## Arabidopsis thaliana SECA2, Protein translocase subunit SECA2, chloroplastic [D8WUA4]

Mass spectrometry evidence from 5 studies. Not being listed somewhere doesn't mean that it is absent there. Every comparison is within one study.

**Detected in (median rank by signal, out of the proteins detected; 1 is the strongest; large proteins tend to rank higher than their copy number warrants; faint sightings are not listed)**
- cell suspension culture: no. 3300 of 4800 (1 study)
- shoot: no. 3800 of 6100 (2 studies, 3700 to 3800)
- whole plant: no. 7200 of 10000 (1 study)

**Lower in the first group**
- Cvi-0 vs Col-0, imbibed seeds, polysomal fraction — seeds of Arabidopsis thaliana accession Cvi-0 vs seeds of Arabidopsis thaliana accession Col-0 — 4.6× (n=3)